Protein CDI (CDI), Arabidopsis thaliana

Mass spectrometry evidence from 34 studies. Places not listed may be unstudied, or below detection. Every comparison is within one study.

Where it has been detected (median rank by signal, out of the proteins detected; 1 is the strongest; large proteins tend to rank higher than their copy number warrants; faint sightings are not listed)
* leaf epidermis  #1200 of 3700 (1 study)
* whole plant  #1900 of 4600 (4 studies, 1700 to 2300)
* leaf epidermis (Arabidopsis thaliana with Fusarium graminearum)  #1700 of 3600 (1 study)
* rosette  #2100 of 4600 (2 studies, 1700 to 2400)
* seedling  #2200 of 4900 (13 studies, middle half 1600 to 2600)
* leaf  #1800 of 3100 (3 studies, 1700 to 2200)
* mature pollen  #2000 of 3700 (1 study)
* shoot  #2400 of 4400 (5 studies, 1800 to 2800)
* root  #3100 of 6600 (5 studies, 1400 to 4100)
* cell suspension culture  #3000 of 4800 (1 study)
* seed  #4700 of 7800 (1 study)

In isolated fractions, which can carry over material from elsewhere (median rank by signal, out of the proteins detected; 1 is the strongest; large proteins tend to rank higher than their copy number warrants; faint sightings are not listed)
* hypocotyl, cytosol  #640 of 2900 (1 study)
* cell suspension culture, soluble fraction  #1500 of 6000 (1 study)

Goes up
* iron deficiency vs control, in rosette leaves of hydroponically grown Arabidopsis thaliana Col-0 plants: 9.1x (n=4)
* simultaneous copper and iron deficiency vs control, in rosette leaves of hydroponically grown Arabidopsis thaliana Col-0 plants: 12x (n=4)
* 8 h high light vs normal light, in leaves of 5-week-old Arabidopsis thaliana Col-0 plants: 1.6x (n=4)
* 150 mM NaCl for 2 days vs untreated, in Col-0, in seedlings of Arabidopsis thaliana Col-0: 2.1x (n=3)
* 150 mM NaCl for 2 days vs untreated, in bes1-D, in seedlings of Arabidopsis thaliana bes1-D mutant: 3.3x (n=3)
* nitrogen starvation vs control with nitrogen, in Arabidopsis thaliana Col-0 plants: 1.8x (n=4)
* nitrogen starvation vs control with nitrogen, in atg5 knockout, in Arabidopsis thaliana plants: 1.8x (n=4)
* nitrogen starvation vs control with nitrogen, in atg7 knockout, in Arabidopsis thaliana plants: 1.7x (n=4)
* nitrogen starvation vs control with nitrogen, in atg8 nine-gene mutant, in Arabidopsis thaliana plants: 1.7x (n=4)

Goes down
* pNHP2 line vs wild type, in leaves of 28-day-old Arabidopsis thaliana plants: 1.7x (n=3)
* var1-1 mutant vs wild type, under cold stress at 12 °C, in whole Arabidopsis thaliana plants: 1.9x (n=3)